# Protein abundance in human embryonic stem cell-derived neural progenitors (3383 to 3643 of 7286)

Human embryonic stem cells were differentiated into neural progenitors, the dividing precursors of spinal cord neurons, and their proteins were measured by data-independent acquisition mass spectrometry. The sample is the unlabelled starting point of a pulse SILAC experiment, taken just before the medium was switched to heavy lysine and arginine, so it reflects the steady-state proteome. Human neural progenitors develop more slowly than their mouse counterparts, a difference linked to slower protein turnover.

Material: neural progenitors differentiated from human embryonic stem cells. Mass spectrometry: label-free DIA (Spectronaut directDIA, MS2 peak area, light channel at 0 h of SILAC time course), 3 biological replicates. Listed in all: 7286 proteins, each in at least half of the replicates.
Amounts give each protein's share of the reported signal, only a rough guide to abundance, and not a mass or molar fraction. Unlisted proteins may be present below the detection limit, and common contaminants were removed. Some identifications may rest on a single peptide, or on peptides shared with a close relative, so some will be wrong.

gene_name	amount (ppm)
IFT25	37
REPS1	37
MAGI3	37
TPPP3	37
MED20	37
RAP2B	37
CNOT7	37
HEATR3	37
MRPL34	37
BRI3BP	37
CDKN2AIP	37
GALNT7	37
CDC16	37
GPATCH8	37
PAK1IP1	37
TERF2	37
TCF3	37
BIN1	37
DYNLT2B	37
ZNF22	37
MCAM	37
AFG2A	37
UBE2A	37
PHKB	37
IMPA2	36
SUMF2	36
MRPS33	36
CMBL	36
ZC3HC1	36
MAGED1	36
LYAR	36
PARN	36
ECI2	36
UBA5	36
EVL	36
CDC26	36
RAB3B	36
TEX10	36
MINPP1	36
NXT1	36
ATRAID	36
RBMX2	36
TOMM22	36
CLPTM1	36
GAPVD1	36
METTL13	36
RND3	36
SFT2D3	36
PPIL2	36
GRIPAP1	36
TRMT5	36
FOXRED1	36
PRKAR2B	36
RSBN1L	36
ABCC4	36
PRKACA	36
GTF2E2	36
NDUFAF2	36
DNAJC17	36
UPF3B	36
TRAM1	36
MPDZ	36
CHUK	36
VKORC1L1	36
PIP4K2A	36
DDX52	36
EIF4G3	36
DCP1B	36
COPRS	36
INCENP	36
COG7	36
TARBP2	36
DNPH1	36
ALG5	36
LUZP1	36
TTI2	36
IFT140	36
NOVA2	36
BICD2	36
RAI14	36
PPOX	35
TCAF1	35
ZNF593	35
HTT	35
CA14	35
WASHC4	35
PAAF1	35
EHD3	35
NAB2	35
NDUFA8	35
TDRKH	35
CBLL1	35
LDLR	35
MOB3A	35
IGF1R	35
CYBC1	35
TNFRSF10B	35
CDC42BPA	35
GPAA1	35
COMMD10	35
ADGRL2	35
GNA13	35
TXNL4A	35
ARMC8	35
PLEKHA5	35
LRRC20	35
PDXDC1	35
MSMO1	35
NELFE	35
MTX1	35
C19orf25	35
TRIOBP	35
MZT2A	35
TMX4	35
MED22	35
SNUPN	35
TRUB1	35
SELENOF	35
PHLDB1	35
GPR89A/GPR89B	35
ELMOD2	35
SCML2	35
DHX38	35
INTS6	35
ERCC6L	35
LEMD2	35
ZFP91	35
SLC4A7	35
ARMC10	35
LACTB2	35
ATP6AP2	35
ANAPC4	35
PBX1	35
PTPN13	35
RAD51	35
UBE2Z	35
PMF1	35
FIGNL2	35
PDCL3	35
SMN1	35
LLPH	35
NLRP2	35
IDH3A	35
PATL1	34
SRCAP	34
NOL6	34
CCN2	34
GPN1	34
STX12	34
CMC1	34
OTULIN	34
UPP1	34
CENPH	34
DLG3	34
GABPB1	34
LCLAT1	34
EEFSEC	34
PTPRA	34
ATAD1	34
AUP1	34
ARFGAP3	34
MIPEP	34
C9orf40	34
MTERF3	34
ACADSB	34
TSC2	34
RTN1	34
TRRAP	34
MTFR2	34
GOLIM4	34
PREPL	34
ZNF579	34
FN1	34
NAB1	34
AACS	34
GAMT	34
CIZ1	34
NSD3	34
CUSTOS	34
CD151	34
WDR46	34
MSTO1	34
MEN1	34
TSEN34	34
CTNND2	34
TGFB2	34
RABEP1	34
PARP2	34
PSME3IP1	34
SYNGR2	34
SUDS3	34
TRMT1	34
OSBPL1A	34
IFT172	34
NUF2	34
FAM107B	34
MCFD2	34
L3MBTL2	34
PCYT1A	34
MAX	34
PHACTR4	33
GYS1	33
ATG7	33
FZD2	33
CAT	33
TP53BP2	33
LSR	33
RIOX1	33
FASTKD2	33
PIK3C3	33
CTH	33
CDK4	33
YIPF3	33
NPC1	33
POP1	33
MAP1A	33
NRP2	33
FUNDC2	33
WNK3	33
RAC3	33
TOPBP1	33
POLB	33
RAB4A	33
PHF2	33
OLIG2	33
TIMM21	33
PURB	33
CSNK1D	33
GNAQ	33
NR2F1	33
CDS2	33
RETREG3	33
BAZ1A	33
GAP43	33
PARD3	33
AP1S1	33
ZNF24	33
ARG2	33
KIF3A	33
RIC1	33
GNPAT	33
SLC38A10	33
RBM33	33
BEND3	33
CHEK2	33
PPM1F	33
SINHCAF	33
BCKDHA	33
ATP6V1C1	33
GSKIP	33
ANAPC1	33
ALCAM	33
RBBP9	33
AGO2	33
PPIP5K2	33
ATPAF1	33
SQSTM1	33
RMDN3	33
TBCE	33
MPHOSPH10	32
CCNB2	32